== AFUA_2G03830 – Allergen Asp f 4 in Aspergillus fumigatus ==

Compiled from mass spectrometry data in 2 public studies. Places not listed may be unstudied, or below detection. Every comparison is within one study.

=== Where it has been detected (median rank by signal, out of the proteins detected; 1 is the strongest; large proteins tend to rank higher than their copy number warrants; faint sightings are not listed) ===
mycelium; rank 320 of 1300 (1 study)

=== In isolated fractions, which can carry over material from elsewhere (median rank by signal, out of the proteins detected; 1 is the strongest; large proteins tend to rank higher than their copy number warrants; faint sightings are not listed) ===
conidia, cell surface; rank 34 of 230 (1 study)

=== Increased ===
swollen conidia (4 h) vs resting conidia [conidia of Aspergillus fumigatus, surface proteins released by trypsin shaving]: 3.9x (n=3)
tebuconazole (0.5 µg/mL, 24 h) vs untreated [mycelium of Aspergillus fumigatus ATCC 40014 grown in YPD broth]: 2x (n=3)